# Pyruvate formate-lyase (Activating enzyme) (pflE), Clostridioides difficile

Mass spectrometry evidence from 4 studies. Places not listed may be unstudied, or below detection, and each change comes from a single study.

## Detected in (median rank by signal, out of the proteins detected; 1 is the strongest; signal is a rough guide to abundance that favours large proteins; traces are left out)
- spores: rank 520 of 1100 (1 study)
- cultured cells: rank 660 of 1700 (2 studies, 540 to 790)
- cultured cells (Clostridioides difficile with Agathobacter rectalis): rank 720 of 1700 (1 study)

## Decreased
- co-culture with Bifidobacterium longum (separated by transwell membrane, 10 h) vs monoculture — Clostridioides difficile ATCC 9689 cells grown in RCM medium in a transwell bottom chamber — 1.7-fold (n=4)
- co-culture with Agathobacter rectalis vs mono-culture — Clostridioides difficile 630 grown anaerobically in mGAM medium — 1.6-fold (n=4)